**PA14_51920 (Acylphosphatase), Pseudomonas aeruginosa**

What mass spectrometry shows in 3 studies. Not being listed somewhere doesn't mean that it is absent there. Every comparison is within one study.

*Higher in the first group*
- 10 µM calprotectin vs untreated — Pseudomonas aeruginosa PA14 cells grown in metal-replete chemically defined medium — 2-fold (n=5)
- 6 h vs 1 h of growth — Pseudomonas aeruginosa PA14 liquid cultures — 3.7-fold (n=4)

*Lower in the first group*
- nutrient-replete growth vs 48 h nitrogen starvation — Pseudomonas aeruginosa UCBPP-PA14 cells in MOPS minimal medium — 1.6-fold (n=4)